## Mannitol-1-phosphate 5-dehydrogenase (mtlD) in Bacillus subtilis [P42957]

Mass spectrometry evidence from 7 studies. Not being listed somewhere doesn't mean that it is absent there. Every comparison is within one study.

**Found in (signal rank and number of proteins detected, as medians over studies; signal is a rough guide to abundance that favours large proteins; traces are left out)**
cultured cells | #460 of 1700 (5 studies, 180 to 830)
pellicle biofilm | #920 of 2500 (1 study)
spores | #1200 of 1800 (1 study)

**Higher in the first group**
Bacillus subtilis cultures grown in LB medium at 37 °C | ymcA deletion vs wild type, before heat shock | 2.1× (n=3)
Bacillus subtilis 168 cells grown in LB | ymcA deletion vs wild type, late exponential phase | 1.7× (n=4)
Bacillus subtilis 168 cells grown in LB | ymcA deletion vs (p)ppGpp0 parent, late exponential phase | 1.6× (n=4)

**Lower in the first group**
Bacillus subtilis PY79 wild-type cells | 3% ethanol (60 min) vs untreated | 2× (n=3)
Bacillus subtilis PY79 cells with clean deletion of rsbRA-rsbS and all other stressosome components | 3% ethanol (60 min) vs untreated, in stressosome deletion strain | 2.4× (n=3)
Bacillus subtilis PY79 cells with stop codons in rsbRA and rsbS and deletion of other stressosome components | 3% ethanol (60 min) vs untreated, in rsbRA/rsbS stop-codon strain | 2.4× (n=3)
pellicle biofilm of Bacillus subtilis NCIB 3610 | 20 h vs 8 h of biofilm growth | 1.9× (n=3)